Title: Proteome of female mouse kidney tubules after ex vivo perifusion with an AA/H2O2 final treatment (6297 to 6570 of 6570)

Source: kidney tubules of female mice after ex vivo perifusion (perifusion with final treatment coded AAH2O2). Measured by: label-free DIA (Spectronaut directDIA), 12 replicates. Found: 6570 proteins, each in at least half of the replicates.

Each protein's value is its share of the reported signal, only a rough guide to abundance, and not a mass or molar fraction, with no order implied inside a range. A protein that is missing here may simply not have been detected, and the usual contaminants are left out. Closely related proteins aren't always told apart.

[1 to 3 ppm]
Abca7 ATP-binding cassette sub-family A member 7 [Q91V24]
Anapc5 Anaphase-promoting complex subunit 5 [Q8BTZ4]
Cptp Ceramide-1-phosphate transfer protein [Q8BS40]
Ddx52 Probable ATP-dependent RNA helicase DDX52 [Q8K301]
Fzd1 Frizzled-1 [O70421]
Mphosph8 M-phase phosphoprotein 8 [Q3TYA6]
Prmt7 Protein arginine N-methyltransferase 7 [Q922X9]
Prr3 Proline-rich protein 3 [Q811B5]
Ptpn12 Tyrosine-protein phosphatase non-receptor type 12 [P35831]
Sirt1 NAD-dependent protein deacetylase sirtuin-1 [Q923E4]
Slc4a7 Sodium bicarbonate cotransporter 3 [Q8BTY2]
Ttc9c Tetratricopeptide repeat protein 9C [Q810A3]
Ttf2 Transcription termination factor 2 [Q5NC05]
Vezt Vezatin [Q3ZK22]
Wdr35 WD repeat-containing protein 35 [Q8BND3]

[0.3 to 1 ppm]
Abca5 Cholesterol transporter ABCA5 [Q8K448]
Abcc3 ATP-binding cassette sub-family C member 3 [B2RX12]
Abtb3 Ankyrin repeat- and BTB/POZ domain-containing protein 3 [Q6GQW0]
Accs 1-aminocyclopropane-1-carboxylate synthase-like protein 1 [A2AIG8]
Adar Double-stranded RNA-specific adenosine deaminase [Q99MU3]
Adarb1 Double-stranded RNA-specific editase 1 [Q91ZS8]
Aig1 Androgen-induced gene 1 protein [Q9D8B1]
Amot Angiomotin [Q8VHG2]
Amotl2 Angiomotin-like protein 2 [Q8K371]
Ankrd52 Serine/threonine-protein phosphatase 6 regulatory ankyrin repeat subunit C [Q8BTI7]
Anks6 Ankyrin repeat and SAM domain-containing protein 6 [Q6GQX6]
Arid4a AT-rich interactive domain-containing protein 4A [F8VPQ2]
Arid5b AT-rich interactive domain-containing protein 5B [Q8BM75]
Asxl2 Putative Polycomb group protein ASXL2 [Q8BZ32]
Atg4a Cysteine protease ATG4A [Q8C9S8]
Atm Serine-protein kinase ATM [Q62388]
Atn1 Atrophin-1 [O35126]
B3glct Beta-1,3-glucosyltransferase [Q8BHT6]
B3GNT2 N-acetyllactosaminide beta-1,3-N-acetylglucosaminyltransferase 2 [Q9Z222]
Baz2b Bromodomain adjacent to zinc finger domain protein 2B [A2AUY4]
Bud31 Protein BUD31 homolog [Q6PGH1]
C5 Complement C5 [P06684]
Ca13 Carbonic anhydrase 13 [Q9D6N1]
Camsap1 Calmodulin-regulated spectrin-associated protein 1 [A2AHC3]
Carnmt1 Carnosine N-methyltransferase [Q80UY1]
Casd1 N-acetylneuraminate (7)9-O-acetyltransferase [Q7TN73]
Castor2 Cytosolic arginine sensor for mTORC1 subunit 2 [Q8CAB8]
Cbx8 Chromobox protein homolog 8 [Q9QXV1]
Cc2d2a Coiled-coil and C2 domain-containing protein 2A [Q8CFW7]
Ccdc28a Coiled-coil domain containing 28A [Q8CEI3]
Ccdc85c Coiled-coil domain-containing protein 85C [E9Q6B2]
Ccm2 Cerebral cavernous malformations protein 2 homolog [Q8K2Y9]
Ccnt1 Cyclin-T1 [Q9QWV9]
Cdk2ap1 Cyclin-dependent kinase 2-associated protein 1 [O35207]
Cdk5rap1 Mitochondrial tRNA methylthiotransferase CDK5RAP1 [Q8BTW8]
Cdkl5 Cyclin-dependent kinase-like 5 [Q3UTQ8]
Cend1 Cell cycle exit and neuronal differentiation protein 1 [Q9JKC6]
Cep41 Centrosomal protein of 41 kDa [Q99NF3]
Cep43 Centrosomal protein 43 [Q66JX5]
Cinp Cyclin-dependent kinase 2-interacting protein [Q9D0V8]
Clec2d C-type lectin domain family 2 member D [Q91V08]
Cln3 Battenin [Q61124]
Cluap1 Clusterin-associated protein 1 [Q8R3P7]
Cnot4 CCR4-NOT transcription complex subunit 4 [Q8BT14]
Cnst Consortin [Q8CBC4]
Cntrob Centrobin [Q8CB62]
Col6a5 Collagen alpha-5(VI) chain [A6H584]
Cpeb2 Cytoplasmic polyadenylation element-binding protein 2 [Q812E0]
Crppa D-ribitol-5-phosphate cytidylyltransferase [Q5RJG7]
Cul7 Cullin-7 [Q8VE73]
Cyct Cytochrome c, testis-specific [P00015]
Cyp2u1 Cytochrome P450 2U1 [Q9CX98]
Daxx Death domain-associated protein 6 [O35613]
Dchs1 Protocadherin-16 [E9PVD3]
Ddx24 ATP-dependent RNA helicase DDX24 [Q9ESV0]
Dtna Dystrobrevin alpha [Q9D2N4]
Eif4enif1 Eukaryotic translation initiation factor 4E transporter [Q9EST3]
Emx1 Homeobox protein EMX1 [Q04742]
Entr1 Endosome-associated-trafficking regulator 1 [A2AIW0]
Eps8l1 Epidermal growth factor receptor kinase substrate 8-like protein 1 [Q8R5F8]
Ercc5 DNA excision repair protein ERCC-5 [P35689]
Esf1 ESF1 homolog [Q3V1V3]
Fam114a1 Protein Noxp20 [Q9D281]
Fam135a Protein FAM135A [Q6NS59]
Fam83g Protein FAM83G [Q5SWY7]
Fas Tumor necrosis factor receptor superfamily member 6 [P25446]
Fbxl15 F-box/LRR-repeat protein 15 [Q91W61]
Fbxl8 F-box/LRR-repeat protein 8 [Q8CIG9]
Fbxo11 F-box only protein 11 [Q7TPD1]
Fem1b Protein fem-1 homolog B [Q9Z2G0]
Foxo1 Forkhead box protein O1 [Q9R1E0]
Galnt4 Polypeptide N-acetylgalactosaminyltransferase 4 [O08832]
Gba1 Lysosomal acid glucosylceramidase [P17439]
Gchfr GTP cyclohydrolase 1 feedback regulatory protein [P99025]
Gdpd1 Lysophospholipase D GDPD1 [Q9CRY7]
Gemin8 Gem-associated protein 8 [Q8BHE1]
Gfod2 Glucose-fructose oxidoreductase domain-containing protein 2 [Q9CYH5]
Gnb3 Guanine nucleotide-binding protein G(I)/G(S)/G(T) subunit beta-3 [Q61011]
Hemk1 MTRF1L release factor glutamine methyltransferase [Q921L7]
Ifi47 GTP-binding protein [Q61635]
Igfbp2 Insulin-like growth factor-binding protein 2 [P47877]
Ilrun Protein ILRUN [Q3TT38]
Inip SOSS complex subunit C [Q3TXT3]
Inpp5k Inositol polyphosphate 5-phosphatase K [Q8C5L6]
Ints10 Integrator complex subunit 10 [Q8K2A7]
Ipcef1 Interactor protein for cytohesin exchange factors 1 [Q5DU31]
Irak4 Interleukin-1 receptor-associated kinase 4 [Q8R4K2]
Irf6 Interferon regulatory factor 6 [P97431]
Irf9 Interferon regulatory factor 9 [Q61179]
Itga9 Integrin alpha-9 [B8JK39]
Itgb4 Integrin beta-4 [A2A863]
Itk Tyrosine-protein kinase ITK/TSK [Q03526]
Katnal1 Katanin p60 ATPase-containing subunit A-like 1 [Q8K0T4]
Kdm5c Lysine-specific demethylase 5C [P41230]
Kit Mast/stem cell growth factor receptor Kit [P05532]
Kmt2a Histone-lysine N-methyltransferase 2A [P55200]
Kti12 Protein KTI12 homolog [Q9D1R2]
Lats1 Serine/threonine-protein kinase LATS1 [Q8BYR2]
Lyst Lysosomal-trafficking regulator [P97412]
Lzts2 Leucine zipper putative tumor suppressor 2 [Q91YU6]
Maged2 MAGE family member D2 [Q9ER67]
Map3k20 Mitogen-activated protein kinase kinase kinase 20 [Q9ESL4]
Mapk8ip3 C-Jun-amino-terminal kinase-interacting protein 3 [Q9ESN9]
Marf1 Meiosis regulator and mRNA stability factor 1 [Q8BJ34]
Mb21d2 Nucleotidyltransferase MB21D2 [Q8C525]
Mbd1 Methyl-CpG-binding domain protein 1 [Q9Z2E2]
Mdc1 Mediator of DNA damage checkpoint protein 1 [Q5PSV9]
Mdp1 Magnesium-dependent phosphatase 1 [Q9D967]
Mecom Histone-lysine N-methyltransferase MECOM [P14404]
Med15 Mediator of RNA polymerase II transcription subunit 15 [Q924H2]
Mfsd6 Major facilitator superfamily domain-containing protein 6 [Q8CBH5]
Mideas Mitotic deacetylase associated SANT domain protein [E9Q2I4]
Mlh1 DNA mismatch repair protein Mlh1 [Q9JK91]
Mocos Molybdenum cofactor sulfurase [Q14CH1]
Mrc1 Macrophage mannose receptor 1 [Q61830]
Mrfap1 MORF4 family-associated protein 1 [Q9CQL7]
Mrpl57 Large ribosomal subunit protein mL63 [Q9CQF8]
Mtmr11 Myotubularin-related protein 11 [Q3V1L6]
Myo9a Unconventional myosin-IXa [Q8C170]
N4bp2l2 NEDD4-binding protein 2-like 2 [Q8JZS6]
Narf Nuclear prelamin A recognition factor [Q9CYQ7]
Nckipsd NCK-interacting protein with SH3 domain [Q9ESJ4]
Neil1 Endonuclease 8-like 1 [Q8K4Q6]
Ngp Neutrophilic granule protein [O08692]
Nlrp14 NACHT, LRR and PYD domains-containing protein 14 [Q6B966]
Ntpcr Cancer-related nucleoside-triphosphatase homolog [Q9CQA9]
Ocrl Inositol polyphosphate 5-phosphatase OCRL [Q6NVF0]
Orc3 Origin recognition complex subunit 3 [Q9JK30]
Ostc Oligosaccharyltransferase complex subunit OSTC [Q78XF5]
Palmd Palmdelphin [Q9JHU2]
Pan2 PAN2-PAN3 deadenylation complex catalytic subunit Pan2 [Q8BGF7]
Peds1 Plasmanylethanolamine desaturase 1 [Q99LQ7]
Phip PH-interacting protein [Q8VDD9]
Phka2 Phosphorylase b kinase regulatory subunit alpha, liver isoform [Q8BWJ3]
Pitpnm2 Membrane-associated phosphatidylinositol transfer protein 2 [Q6ZPQ6]
Plau Urokinase-type plasminogen activator [P06869]
Plekha8 Pleckstrin homology domain-containing family A member 8 [Q80W71]
Plekhg1 Pleckstrin homology domain containing, family G (with RhoGef domain) member 1 [A0A5F8MPP0]
Plekho2 Pleckstrin homology domain-containing family O member 2 [Q8K124]
Plxnd1 Plexin-D1 [Q3UH93]
Pold3 DNA polymerase delta subunit 3 [Q9EQ28]
Polr1a DNA-directed RNA polymerase I subunit RPA1 [O35134]
Polr3c DNA-directed RNA polymerase III subunit RPC3 [Q9D483]
Ppp6r2 Serine/threonine-protein phosphatase 6 regulatory subunit 2 [Q8R3Q2]
Prkar2b cAMP-dependent protein kinase type II-beta regulatory subunit [P31324]
Prkci Protein kinase C iota type [Q62074]
Prmt6 Protein arginine N-methyltransferase 6 [Q6NZB1]
Prnp Major prion protein [P04925]
Qser1 Glutamine and serine-rich protein 1 [A0A338P6K9]
Rai1 Retinoic acid-induced protein 1 [Q61818]
Ranbp3l Ran-binding protein 3-like [Q6PDH4]
Rc3h1 Roquin-1 [Q4VGL6]
Rchy1 RING finger and CHY zinc finger domain-containing protein 1 [Q9CR50]
Rfc3 Replication factor C subunit 3 [Q8R323]
Rnasel 2-5A-dependent ribonuclease [Q05921]
Rnf6 E3 ubiquitin-protein ligase RNF6 [Q9DBU5]
Rprd1a Regulation of nuclear pre-mRNA domain-containing protein 1A [Q8VDS4]
Rps6kc1 Ribosomal protein S6 kinase delta-1 [Q8BLK9]
Rpusd2 Pseudouridylate synthase RPUSD2 [Q149F1]
Rwdd2b RWD domain-containing protein 2B [Q99M03]
S100a9 Protein S100-A9 [P31725]
Scd1 Acyl-CoA desaturase 1 [P13516]
Secisbp2l Selenocysteine insertion sequence-binding protein 2-like [Q6A098]
Senp1 Sentrin-specific protease 1 [P59110]
Setx Probable helicase senataxin [A2AKX3]
Sgk3 Serine/threonine-protein kinase Sgk3 [Q9ERE3]
Sh3bp5l SH3 domain-binding protein 5-like [Q99LH9]
She SH2 domain-containing adapter protein E [Q8BSD5]
Sin3b Paired amphipathic helix protein Sin3b [Q62141]
Sirt4 NAD-dependent protein lipoamidase sirtuin-4, mitochondrial [Q8R216]
Slc1a4 Neutral amino acid transporter A [O35874]
Slc30a6 Zinc transporter 6 [Q8BJM5]
Smarcc1 SWI/SNF complex subunit SMARCC1 [P97496]
Smndc1 Survival of motor neuron-related-splicing factor 30 [Q8BGT7]
Spats2l SPATS2-like protein [Q91WJ7]
Spice1 Spindle and centriole-associated protein 1 [Q8C804]
Spn Leukosialin [P15702]
Spns1 Protein spinster homolog 1 [Q8R0G7]
Spry4 Protein sprouty homolog 4 [Q9WTP2]
Stard4 StAR-related lipid transfer protein 4 [Q99JV5]
Stau2 Double-stranded RNA-binding protein Staufen homolog 2 [Q8CJ67]
Stk35 Serine/threonine-protein kinase 35 [Q80ZW0]
Sugp2 SURP and G-patch domain-containing protein 2 [Q8CH09]
Suz12 Polycomb protein Suz12 [Q80U70]
Syne1 Nesprin-1 [Q6ZWR6]
Tbce Tubulin-specific chaperone E [Q8CIV8]
Tbx2 T-box transcription factor TBX2 [Q60707]
Tcf20 Transcription factor 20 [Q9EPQ8]
Thada tRNA (32-2'-O)-methyltransferase regulator THADA [A8C756]
Thbs1 Thrombospondin-1 [P35441]
Tlcd4 TLC domain-containing protein 4 [Q8CGF5]
Tlk1 Serine/threonine-protein kinase tousled-like 1 [Q8C0V0]
Tm6sf2 Transmembrane 6 superfamily member 2 [Q8R1J1]
Tmem129 E3 ubiquitin-protein ligase TM129 [Q8K304]
Tmem41b Transmembrane protein 41B [Q8K1A5]
Tmub2 Transmembrane and ubiquitin-like domain-containing protein 2 [Q3V209]
Trak1 Trafficking kinesin-binding protein 1 [Q6PD31]
Trim13 E3 ubiquitin-protein ligase TRIM13 [Q9CYB0]
Trim35 E3 ubiquitin-protein ligase TRIM35 [Q8C006]
Trim5 Tripartite motif-containing protein 5 [E9PV98]
Tti1 TELO2-interacting protein 1 homolog [Q91V83]
Ttl Tubulin--tyrosine ligase [P38585]
Tubal3 Tubulin alpha chain-like 3 [Q3UX10]
Tubgcp4 Gamma-tubulin complex component 4 [Q9D4F8]
Tut1 Speckle targeted PIP5K1A-regulated poly(A) polymerase [Q8R3F9]
Tyw5 tRNA wybutosine-synthesizing protein 5 [A2RSX7]
Ulk1 Serine/threonine-protein kinase ULK1 [O70405]
Unc93b1 Protein unc-93 homolog B1 [Q8VCW4]
Usp20 Ubiquitin carboxyl-terminal hydrolase 20 [Q8C6M1]
Usp31 ubiquitinyl hydrolase 1 [E9Q6Y8]
Usp34 Ubiquitin carboxyl-terminal hydrolase 34 [Q6ZQ93]
Utp25 U3 small nucleolar RNA-associated protein 25 homolog [Q8BTT6]
Veph1 Ventricular zone-expressed PH domain-containing protein 1 [A1A535]
Wdr70 WD repeat-containing protein 70 [Q3TWF6]
Zbtb1 Zinc finger and BTB domain-containing protein 1 [Q91VL9]
Zbtb21 Zinc finger and BTB domain containing 21 [G3X9A3]
Zbtb40 Zinc finger and BTB domain containing 40 [Q6PCS8]
Zfp292 Zinc finger protein 292 [Q9Z2U2]
Znf143 Zinc finger protein 143 [O70230]
Znf148 Zinc finger protein 148 [Q61624]
Znf280d Zinc finger protein 280D [Q68FE8]
Znf281 Zinc finger protein 281 [Q99LI5]
Znf318 Zinc finger protein 318 [Q99PP2]
Znf655 Zinc finger protein 655 [Q9CZP3]
Znf800 Zinc finger protein 800 [Q0VEE6]

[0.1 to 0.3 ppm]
Agpat4 1-acyl-sn-glycerol-3-phosphate acyltransferase delta [Q8K4X7]
Ahdc1 Transcription factor Gibbin [Q6PAL7]
Ank1 Ankyrin-1 [Q02357]
Arap2 Arf-GAP with Rho-GAP domain, ANK repeat and PH domain-containing protein 2 [Q8BZ05]
Arhgef6 Rho guanine nucleotide exchange factor 6 [Q8K4I3]
C4bpa C4b-binding protein [P08607]
Ccdc88c Protein Daple [Q6VGS5]
Cuedc2 CUE domain-containing protein 2 [Q9CXX9]
Ddx10 Probable ATP-dependent RNA helicase DDX10 [Q80Y44]
Inava Innate immunity activator protein [Q7TN12]
Katna1 Katanin p60 ATPase-containing subunit A1 [Q9WV86]
Mrpl52 Large ribosomal subunit protein mL52 [Q9D0Y8]
Mtmr14 Phosphatidylinositol-3,5-bisphosphate 3-phosphatase MTMR14 [Q8VEL2]
Nop14 Nucleolar protein 14 [Q8R3N1]
Pcsk5 Proprotein convertase subtilisin/kexin type 5 [Q04592]
Phf11 PHD finger protein 11 [A6H5X4]
Q922M7 Ashwin
Rbm15b Putative RNA-binding protein 15B [Q6PHZ5]
Ror1 Inactive tyrosine-protein kinase transmembrane receptor ROR1 [Q9Z139]
Rplp1 Large ribosomal subunit protein P1 [P47955]
S100a11 Protein S100-A11 [P50543]
Sparcl1 SPARC-like protein 1 [P70663]
Srek1 Splicing regulatory glutamine/lysine-rich protein 1 [Q8BZX4]
St7 Suppressor of tumorigenicity 7 protein [Q99M96]
Tmem131 Transmembrane protein 131 [O70472]
Tmem53 Transmembrane protein 53 [Q9D0Z3]
Tnk2 Activated CDC42 kinase 1 [O54967]
Trit1 tRNA dimethylallyltransferase [Q80UN9]
Ttf1 Transcription termination factor 1 [Q62187]
Wdr41 WD repeat-containing protein 41 [Q3UDP0]
Yaf2 YY1-associated factor 2 [Q99LW6]
Znhit6 Box C/D snoRNA protein 1 [Q3UFB2]

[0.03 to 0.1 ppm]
Tbc1d32 Protein broad-minded [Q3URV1]
Znf467 Zinc finger protein 467 [Q8JZL0]